**Protein abundance in untreated human T-47D breast cancer cells [1-355 of 3553]**

T-47D is a human breast cancer cell line derived from an invasive ductal carcinoma and is widely used as a model of luminal, hormone receptor-positive breast cancer. This sample is the untreated control in a series where living cells were exposed to palladium acetate. Palladium acetate dehydrates the side-chain amides of asparagine and glutamine to nitriles, and the study uses this reaction to map which of those residues are chemically accessible.

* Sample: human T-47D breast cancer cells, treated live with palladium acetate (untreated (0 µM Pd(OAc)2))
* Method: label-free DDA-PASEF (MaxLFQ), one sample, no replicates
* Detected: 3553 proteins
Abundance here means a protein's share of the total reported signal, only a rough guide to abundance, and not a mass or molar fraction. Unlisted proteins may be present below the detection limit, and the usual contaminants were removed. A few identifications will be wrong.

* KRT8: 2.4%
* ACTG1: 1.6%
* KRT19: 1.6%
* TUBA1C: 1.5%
* KRT18: 1.4%
* HSPB1: 1.1%
* RPS27A: 1%
* ENO1: 0.94%
* CTSD: 0.87%
* PPIA: 0.86%
* TUBB: 0.74%
* EEF1A1: 0.74%
* AGR2: 0.69%
* YWHAE: 0.68%
* H2AC20: 0.67%
* HSP90AA1: 0.65%
* HSPA5: 0.6%
* GAPDH: 0.59%
* TMSB4X: 0.58%
* HSPA8: 0.55%
* CFL1: 0.54%
* MDH2: 0.51%
* H2BC12: 0.5%
* ATP5F1B: 0.47%
* PKM: 0.47%
* HSP90AB1: 0.41%
* PFN1: 0.41%
* TUBA4A: 0.4%
* ALDOA: 0.39%
* NPM1: 0.37%
* HSPD1: 0.37%
* H4C1: 0.36%
* CALR: 0.35%
* HNRNPA2B1: 0.35%
* HSP90B1: 0.35%
* P4HB: 0.35%
* PRDX1: 0.35%
* TUBB4B: 0.34%
* HSPA9: 0.33%
* CRABP2: 0.31%
* HNRNPK: 0.3%
* H1-5: 0.3%
* YWHAZ: 0.29%
* H1-4: 0.28%
* CANX: 0.28%
* FKBP4: 0.27%
* HNRNPA1: 0.26%
* PRDX6: 0.25%
* RPLP2: 0.25%
* TPI1: 0.25%
* LGALS1: 0.24%
* PDIA3: 0.24%
* ATP5F1A: 0.24%
* PPIB: 0.24%
* TPM3: 0.23%
* RPLP0: 0.21%
* NME2: 0.21%
* IDH2: 0.21%
* GSTM3: 0.21%
* HNRNPU: 0.21%
* MIF: 0.2%
* PGK1: 0.2%
* RAB1B: 0.2%
* EEF2: 0.2%
* LDHA: 0.2%
* PGAM1: 0.19%
* EEF1G: 0.19%
* RPSA: 0.19%
* CLIC1: 0.19%
* PAFAH1B3: 0.19%
* HSPA1A: 0.19%
* AHNAK: 0.19%
* PEBP1: 0.18%
* SET: 0.17%
* HNRNPH1: 0.17%
* RPL12: 0.17%
* MT-CO2: 0.17%
* GDI2: 0.17%
* TAGLN2: 0.17%
* H1-2: 0.16%
* ARF1: 0.16%
* UBA1: 0.16%
* ERP29: 0.16%
* SLC25A5: 0.16%
* EIF4A1: 0.16%
* RPS13: 0.16%
* RPS25: 0.15%
* RPS10: 0.15%
* HSPE1: 0.15%
* FASN: 0.15%
* TFRC: 0.15%
* EEF1A2: 0.15%
* CRIP1: 0.15%
* TKT: 0.15%
* HNRNPD: 0.15%
* YWHAG: 0.15%
* PCBP2: 0.15%
* RAN: 0.15%
* LRRC59: 0.14%
* STIP1: 0.14%
* CALM1: 0.14%
* HNRNPF: 0.14%
* S100A8: 0.14%
* PRDX5: 0.14%
* RPL31: 0.14%
* TXN: 0.14%
* RPLP1: 0.14%
* S100A9: 0.14%
* S100A11: 0.13%
* APRT: 0.13%
* SOD1: 0.13%
* NAP1L1: 0.13%
* RPS18: 0.13%
* RPL18: 0.13%
* RPS16: 0.13%
* YWHAB: 0.13%
* EZR: 0.13%
* FLNB: 0.13%
* RPL17: 0.13%
* ATP5PD: 0.13%
* HEXB: 0.13%
* BLVRB: 0.12%
* ACTN4: 0.12%
* PRPF8: 0.12%
* CS: 0.12%
* ERH: 0.12%
* RPL11: 0.12%
* PRKCSH: 0.12%
* EEF1D: 0.12%
* RPS20: 0.12%
* SUB1: 0.12%
* JPT1: 0.12%
* NPEPPS: 0.12%
* RAB11B: 0.12%
* RAB14: 0.12%
* HLA-B: 0.12%
* VDAC1: 0.12%
* RPS8: 0.11%
* MUC1: 0.11%
* LMNA: 0.11%
* SRP14: 0.11%
* RPL7A: 0.11%
* NCL: 0.11%
* EIF5A: 0.11%
* SLC25A3: 0.11%
* SOD2: 0.11%
* GSN: 0.11%
* NHERF1: 0.11%
* ALDOC: 0.11%
* TUFM: 0.11%
* FUS: 0.11%
* IFIT1: 0.11%
* CLTC: 0.11%
* NACA: 0.1%
* RPL24: 0.1%
* CCT2: 0.1%
* PTGES3: 0.1%
* SRSF7: 0.1%
* YBX1: 0.1%
* HNRNPC: 0.1%
* RPL4: 0.1%
* RACK1: 0.099%
* EPHX1: 0.098%
* HNRNPM: 0.098%
* RPS14: 0.098%
* PABPC1: 0.098%
* NDUFA4: 0.098%
* CCT3: 0.098%
* EEF1B2: 0.097%
* HMGB1: 0.096%
* ATP5F1D: 0.096%
* AHCY: 0.096%
* PRDX2: 0.096%
* UBXN1: 0.095%
* RAB5C: 0.095%
* STMN1: 0.094%
* VDAC2: 0.094%
* MYH9: 0.094%
* HSD17B10: 0.093%
* GANAB: 0.093%
* CKMT1A: 0.093%
* RPL22: 0.091%
* MYL6: 0.09%
* COX7A2: 0.09%
* HNRNPA3: 0.09%
* UBE2N: 0.089%
* RPS2: 0.089%
* ANP32A: 0.089%
* RPS3A: 0.089%
* HYOU1: 0.088%
* RPS19: 0.088%
* CCT4: 0.088%
* RPL9: 0.088%
* NONO: 0.087%
* RPS4X: 0.087%
* RPS28: 0.086%
* GPI: 0.085%
* CCT8: 0.085%
* RPL13: 0.085%
* PDIA6: 0.085%
* COX5A: 0.085%
* VCP: 0.084%
* RPL7: 0.083%
* C1QBP: 0.083%
* PA2G4: 0.083%
* RPL27A: 0.083%
* DDX17: 0.082%
* CDK1: 0.082%
* SNRPE: 0.082%
* EIF4H: 0.081%
* PCBP1: 0.081%
* RPS3: 0.081%
* ATP5MG: 0.081%
* RPS24: 0.081%
* DHX9: 0.08%
* ANXA2: 0.08%
* TMED10: 0.08%
* HNRNPDL: 0.08%
* RPL23: 0.078%
* SFPQ: 0.078%
* UQCRC1: 0.078%
* RBBP7: 0.077%
* ETFA: 0.077%
* BANF1: 0.076%
* RPL10A: 0.076%
* SRSF1: 0.076%
* ADIRF: 0.075%
* PSMA5: 0.075%
* CYCS: 0.074%
* XRCC5: 0.074%
* YWHAQ: 0.073%
* RPN1: 0.073%
* ST13: 0.073%
* SNRPD3: 0.072%
* ANXA5: 0.072%
* DDX39B: 0.072%
* RAB7A: 0.072%
* CCT6A: 0.072%
* GOT1: 0.072%
* REEP5: 0.071%
* PRDX4: 0.071%
* LRPPRC: 0.071%
* RPL14: 0.071%
* ATP5PO: 0.07%
* SRSF2: 0.069%
* XRCC6: 0.069%
* PSMB3: 0.069%
* UQCRC2: 0.068%
* PGD: 0.068%
* RPS9: 0.068%
* PAFAH1B2: 0.068%
* PTBP1: 0.068%
* TMPO: 0.068%
* CTSB: 0.067%
* FH: 0.067%
* SHMT2: 0.067%
* NME1: 0.067%
* RPS5: 0.067%
* TRIM28: 0.067%
* TMSB10: 0.067%
* LGALS3: 0.067%
* CSE1L: 0.067%
* SLC3A2: 0.066%
* RPS6: 0.066%
* DSTN: 0.066%
* CCT7: 0.066%
* CTNNA1: 0.065%
* SNCG: 0.064%
* CAPZA1: 0.064%
* PPA1: 0.064%
* TALDO1: 0.063%
* MX1: 0.063%
* SYNCRIP: 0.063%
* DNAJB11: 0.063%
* ATP5F1C: 0.063%
* CRIP2: 0.063%
* MATR3: 0.063%
* PDHB: 0.063%
* KRT7: 0.063%
* RPL6: 0.062%
* RTN3: 0.062%
* PPP1CA: 0.061%
* RPL23A: 0.061%
* MDH1: 0.061%
* RPS15A: 0.061%
* EIF2S3: 0.061%
* DLAT: 0.06%
* EIF4B: 0.06%
* RPN2: 0.06%
* PSMA7: 0.06%
* PCNA: 0.06%
* MTHFD1: 0.06%
* RPL15: 0.059%
* RPL3: 0.059%
* GOT2: 0.058%
* G6PD: 0.058%
* EIF2S1: 0.058%
* MRPL12: 0.058%
* SKP1: 0.058%
* EFHD1: 0.058%
* DLST: 0.058%
* ATIC: 0.057%
* G3BP1: 0.057%
* DBI: 0.057%
* VAPB: 0.057%
* DYNLL1: 0.057%
* DDOST: 0.057%
* PTGES: 0.057%
* RUVBL2: 0.057%
* TBCA: 0.056%
* SNRPD2: 0.056%
* HDGF: 0.056%
* RPL13A: 0.056%
* TP53I3: 0.056%
* LASP1: 0.055%
* COX6B1: 0.055%
* COX4I1: 0.055%
* RAD23B: 0.055%
* PHB1: 0.055%
* SRP9: 0.055%
* EIF4EBP1: 0.055%
* ATP2A2: 0.054%
* IMPDH2: 0.054%
* CAPRIN1: 0.054%
* ANXA6: 0.054%
* PLEC: 0.054%
* TMED9: 0.054%
* KPNB1: 0.053%
* RBMX: 0.053%
* PRKDC: 0.053%
* RPL19: 0.053%
* HADHA: 0.053%
* HSPA4: 0.053%
* EIF4G1: 0.053%
* VDAC3: 0.053%
* PSMA3: 0.052%
* PPP2CA: 0.052%
* TMED2: 0.052%
* RPL8: 0.052%
* PRDX3: 0.052%
* SEPTIN9: 0.052%
* BCAP31: 0.052%
* CUTA: 0.052%
* MTCH2: 0.052%
* RPS7: 0.052%
* ARHGDIA: 0.051%
* CPNE3: 0.051%
* PARK7: 0.051%
* ETFB: 0.051%
* ATP5PF: 0.051%
* PAK2: 0.051%
* TXNDC5: 0.051%
* PCMT1: 0.05%
* CCT5: 0.05%
* PSMA6: 0.05%

Keratins 8, 18 and 19, the simple-epithelial keratins typical of luminal cells, are among the most abundant proteins, alongside actin, tubulin, glycolytic enzymes and chaperones. AGR2 and CRABP2 also rank high, which fits a luminal breast cancer line. The smooth muscle actin entry probably reflects peptides shared among actin isoforms rather than genuine smooth muscle actin.